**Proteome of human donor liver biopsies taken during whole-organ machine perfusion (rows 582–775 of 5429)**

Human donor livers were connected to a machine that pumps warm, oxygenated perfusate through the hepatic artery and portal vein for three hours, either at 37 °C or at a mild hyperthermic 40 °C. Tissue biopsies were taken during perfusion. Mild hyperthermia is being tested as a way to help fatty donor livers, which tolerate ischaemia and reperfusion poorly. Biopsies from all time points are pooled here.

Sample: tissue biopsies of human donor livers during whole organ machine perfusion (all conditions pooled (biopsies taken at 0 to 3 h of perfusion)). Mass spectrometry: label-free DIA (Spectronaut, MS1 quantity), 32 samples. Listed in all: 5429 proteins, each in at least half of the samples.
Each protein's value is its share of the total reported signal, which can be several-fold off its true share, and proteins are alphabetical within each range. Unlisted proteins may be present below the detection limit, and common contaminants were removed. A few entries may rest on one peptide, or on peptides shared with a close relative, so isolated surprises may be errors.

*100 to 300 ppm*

| gene | description |
| --- | --- |
| AASS | Alpha-aminoadipic semialdehyde synthase, mitochondrial |
| ABCD3 | ATP-binding cassette sub-family D member 3 |
| ACOX1 | Peroxisomal acyl-coenzyme A oxidase 1 |
| ACSL5 | Long-chain-fatty-acid--CoA ligase 5 |
| ACSS2 | Acetyl-coenzyme A synthetase, cytoplasmic |
| ACTR2 | Actin-related protein 2 |
| ADH1A | Alcohol dehydrogenase 1A |
| ADH7 | All-trans-retinol dehydrogenase [NAD(+)] ADH7 |
| AGMAT | Guanidino acid hydrolase, mitochondrial |
| AGXT2 | Alanine--glyoxylate aminotransferase 2, mitochondrial |
| ANXA1 | Annexin A1 |
| ANXA7 | Annexin A7 |
| AOC3 | Amine oxidase [copper-containing] 3 |
| ARHGDIA | Rho GDP-dissociation inhibitor 1 |
| ARHGDIB | Rho GDP-dissociation inhibitor 2 |
| ARL6IP1 | ADP-ribosylation factor-like protein 6-interacting protein 1 |
| ARPC3 | Actin-related protein 2/3 complex subunit 3 |
| ATP5MJ | ATP synthase F(0) complex subunit j, mitochondrial |
| ATP5PD | ATP synthase peripheral stalk subunit d, mitochondrial |
| BCAP31 | B-cell receptor-associated protein 31 |
| BCKDHB | 2-oxoisovalerate dehydrogenase subunit beta, mitochondrial |
| BZW1 | eIF5-mimic protein 2 |
| C4A | Complement C4-A |
| C4BPA | C4b-binding protein alpha chain |
| CAPN1 | Calpain-1 catalytic subunit |
| CAPZA1 | F-actin-capping protein subunit alpha-1 |
| CAPZA2 | F-actin-capping protein subunit alpha-2 |
| CBR4 | 3-oxoacyl-[acyl-carrier-protein] reductase |
| CCT3 | T-complex protein 1 subunit gamma |
| CCT4 | T-complex protein 1 subunit delta |
| CCT7 | T-complex protein 1 subunit eta |
| CCT8 | T-complex protein 1 subunit theta |
| CDC42 | Cell division control protein 42 homolog |
| CERS2 | Ceramide synthase 2 |
| CFL2 | Cofilin-2 |
| CMPK1 | UMP-CMP kinase |
| COL6A1 | Collagen alpha-1(VI) chain |
| COL6A3 | Collagen alpha-3(VI) chain |
| COMT | Catechol O-methyltransferase |
| COPA | Coatomer subunit alpha |
| COPB1 | Coatomer subunit beta |
| COPB2 | Coatomer subunit beta' |
| COPG1 | Coatomer subunit gamma-1 |
| CP | Ceruloplasmin |
| CPNE3 | Copine-3 |
| CPSF6 | Cleavage and polyadenylation specificity factor subunit 6 |
| CPT1A | Carnitine O-palmitoyltransferase 1, liver isoform |
| CSRP1 | Cysteine and glycine-rich protein 1 |
| CTNNA1 | Catenin alpha-1 |
| CYB5R1 | NADH-cytochrome b5 reductase 1 |
| CYP2D6 | Cytochrome P450 2D6 |
| CYP4F2 | Cytochrome P450 4F2 |
| CYP8B1 | 7-alpha-hydroxycholest-4-en-3-one 12-alpha-hydroxylase |
| DAD1 | Dolichyl-diphosphooligosaccharide--protein glycosyltransferase subunit DAD1 |
| DARS1 | Aspartate--tRNA ligase, cytoplasmic |
| DBT | Lipoamide acyltransferase component of branched-chain alpha-keto acid dehydrogenase complex, mitochondrial |
| DDAH1 | N(G),N(G)-dimethylarginine dimethylaminohydrolase 1 |
| DDT | D-dopachrome decarboxylase |
| DHCR7 | 7-dehydrocholesterol reductase |
| DHTKD1 | 2-oxoadipate dehydrogenase complex component E1 |
| DIAPH1 | Protein diaphanous homolog 1 |
| DNAJB11 | DnaJ homolog subfamily B member 11 |
| DPYSL2 | Dihydropyrimidinase-related protein 2 |
| ECHDC1 | Ethylmalonyl-CoA decarboxylase |
| ECHDC3 | Enoyl-CoA hydratase domain-containing protein 3, mitochondrial |
| EIF5A | Eukaryotic translation initiation factor 5A-1 |
| EPHX3 | Epoxide hydrolase 3 |
| ERAP1 | Endoplasmic reticulum aminopeptidase 1 |
| ERG28 | Ergosterol biosynthetic protein 28 homolog |
| ERLIN2 | Erlin-2 |
| ESD | S-formylglutathione hydrolase |
| FAHD2A | Oxaloacetate tautomerase FAHD2A, mitochondrial |
| FAM162A | Protein FAM162A |
| FECH | Ferrochelatase, mitochondrial |
| FSIP1 | Fibrous sheath-interacting protein 1 |
| FXYD1 | Phospholemman |
| GALE | UDP-glucose 4-epimerase |
| GALM | Galactose mutarotase |
| GALT | Galactose-1-phosphate uridylyltransferase |
| GC | Vitamin D-binding protein |
| GCLC | Glutamate--cysteine ligase catalytic subunit |
| GDA | Guanine deaminase |
| GFPT1 | Glutamine--fructose-6-phosphate aminotransferase [isomerizing] 1 |
| GLYATL1 | Glycine N-acyltransferase-like protein 1 |
| GNB1 | Guanine nucleotide-binding protein G(I)/G(S)/G(T) subunit beta-1 |
| GPX1 | Glutathione peroxidase 1 |
| GSR | Glutathione reductase, mitochondrial |
| GSTT1 | Glutathione S-transferase theta-1 |
| GUSB | Beta-glucuronidase |
| GYS2 | Glycogen [starch] synthase, liver |
| H2AZ1/H2AZ2 | Histone H2A.Z |
| H2BC11/H2BC17/H2BC3/… | Histone H2B type 1-J |
| H3-7 | Histone H3-7 |
| H6PD | GDH/6PGL endoplasmic bifunctional protein |
| HDLBP | Vigilin |
| HIBADH | 3-hydroxyisobutyrate dehydrogenase, mitochondrial |
| HLA-A | HLA class I histocompatibility antigen, A alpha chain |
| HMOX1 | Heme oxygenase 1 |
| HNRNPA1 | Heterogeneous nuclear ribonucleoprotein A1 |
| HNRNPA3 | Heterogeneous nuclear ribonucleoprotein A3 |
| HPGD | 15-hydroxyprostaglandin dehydrogenase [NAD(+)] |
| HSD17B13 | 17-beta-hydroxysteroid dehydrogenase 13 |
| HSP90AB4P | Putative heat shock protein HSP 90-beta 4 |
| IARS2 | Isoleucine--tRNA ligase, mitochondrial |
| IQGAP1 | Ras GTPase-activating-like protein IQGAP1 |
| ISOC2 | Isochorismatase domain-containing protein 2 |
| LAMP1 | Lysosome-associated membrane glycoprotein 1 |
| LCP1 | Plastin-2 |
| LDHD | Probable D-lactate dehydrogenase, mitochondrial |
| LRPPRC | Leucine-rich PPR motif-containing protein, mitochondrial |
| LYPLA1 | Acyl-protein thioesterase 1 |
| MLYCD | Malonyl-CoA decarboxylase, mitochondrial |
| MMAB | Corrinoid adenosyltransferase MMAB |
| MOGS | Mannosyl-oligosaccharide glucosidase |
| MPC2 | Mitochondrial pyruvate carrier 2 |
| MSRA | Mitochondrial peptide methionine sulfoxide reductase |
| MYL12B/MYL12A | Myosin regulatory light chain 12B |
| MYO1B | Unconventional myosin-Ib |
| NANS | N-acetylneuraminate-9-phosphate synthase |
| NAPA | Alpha-soluble NSF attachment protein |
| NAXD | ATP-dependent (S)-NAD(P)H-hydrate dehydratase |
| NDUFA13 | NADH dehydrogenase [ubiquinone] 1 alpha subcomplex subunit 13 |
| NDUFB10 | NADH dehydrogenase [ubiquinone] 1 beta subcomplex subunit 10 |
| NDUFB3 | NADH dehydrogenase [ubiquinone] 1 beta subcomplex subunit 3 |
| NDUFB4 | NADH dehydrogenase [ubiquinone] 1 beta subcomplex subunit 4 |
| NDUFB9 | NADH dehydrogenase [ubiquinone] 1 beta subcomplex subunit 9 |
| NDUFC2 | NADH dehydrogenase [ubiquinone] 1 subunit C2 |
| NDUFS2 | NADH dehydrogenase [ubiquinone] iron-sulfur protein 2, mitochondrial |
| OGDH | 2-oxoglutarate dehydrogenase complex component E1 |
| ORM1 | Alpha-1-acid glycoprotein 1 |
| PAICS | Bifunctional phosphoribosylaminoimidazole carboxylase/phosphoribosylaminoimidazole succinocarboxamide synthetase |
| PCCB | Propionyl-CoA carboxylase beta chain, mitochondrial |
| PCYT2 | Ethanolamine-phosphate cytidylyltransferase |
| PDIA5 | Protein disulfide-isomerase A5 |
| PDLIM5 | PDZ and LIM domain protein 5 |
| PITPNB | Phosphatidylinositol transfer protein beta isoform |
| PLG | Plasminogen |
| POFUT1 | GDP-fucose protein O-fucosyltransferase 1 |
| PON1 | Serum paraoxonase/arylesterase 1 |
| PPIF | Peptidyl-prolyl cis-trans isomerase F, mitochondrial |
| PPP2R1A | Serine/threonine-protein phosphatase 2A 65 kDa regulatory subunit A alpha isoform |
| PRKAR1A | cAMP-dependent protein kinase type I-alpha regulatory subunit |
| PRKAR2A | cAMP-dependent protein kinase type II-alpha regulatory subunit |
| PSMB1 | Proteasome subunit beta type-1 |
| PSMB2 | Proteasome subunit beta type-2 |
| PSMB3 | Proteasome subunit beta type-3 |
| PSMC1 | 26S proteasome regulatory subunit 4 |
| PSMC2 | 26S proteasome regulatory subunit 7 |
| PSME1 | Proteasome activator complex subunit 1 |
| PSME2 | Proteasome activator complex subunit 2 |
| PTGES3 | Prostaglandin E synthase 3 |
| RBP4 | Retinol-binding protein 4 |
| REEP5 | Receptor expression-enhancing protein 5 |
| RGN | Regucalcin |
| RHOC | Rho-related GTP-binding protein RhoC |
| RNH1 | Ribonuclease inhibitor |
| RPL10 | Large ribosomal subunit protein uL16 |
| RPL18A | Large ribosomal subunit protein eL20 |
| RPL23A | Large ribosomal subunit protein uL23 |
| RPL24 | Large ribosomal subunit protein eL24 |
| RPL28 | Large ribosomal subunit protein eL28 |
| RPL30 | Large ribosomal subunit protein eL30 |
| RPL31 | Large ribosomal subunit protein eL31 |
| RPL38 | Large ribosomal subunit protein eL38 |
| RPS11 | Small ribosomal subunit protein uS17 |
| RPS12 | Small ribosomal subunit protein eS12 |
| RPS27L | Ribosomal protein eS27-like |
| RTN3 | Reticulon-3 |
| SAR1B | Small COPII coat GTPase SAR1B |
| SEC13 | Protein SEC13 homolog |
| SEC31A | Protein transport protein Sec31A |
| SEPTIN7 | Septin-7 |
| SFPQ | Splicing factor, proline- and glutamine-rich |
| SLC25A18 | Mitochondrial glutamate carrier 2 |
| SOD2 | Superoxide dismutase [Mn], mitochondrial |
| SORBS2 | Sorbin and SH3 domain-containing protein 2 |
| SPR | Sepiapterin reductase |
| STIP1 | Stress-induced-phosphoprotein 1 |
| STOM | Stomatin |
| SYNCRIP | Heterogeneous nuclear ribonucleoprotein Q |
| TCP1 | T-complex protein 1 subunit alpha |
| TMED2 | Transmembrane emp24 domain-containing protein 2 |
| TUBA4A | Tubulin alpha-4A chain |
| UBE2V1 | Ubiquitin-conjugating enzyme E2 variant 1 |
| UGT1A4 | UDP-glucuronosyltransferase 1A4 |
| UQCRQ | Cytochrome b-c1 complex subunit 8 |
| USO1 | General vesicular transport factor p115 |
| USP14 | Ubiquitin carboxyl-terminal hydrolase 14 |
| VCL | Vinculin |
| WARS1 | Tryptophan--tRNA ligase, cytoplasmic |
| XRCC6 | X-ray repair cross-complementing protein 6 |
| YWHAH | 14-3-3 protein eta |
| YWHAQ | 14-3-3 protein theta |
| YWHAZ | 14-3-3 protein zeta/delta |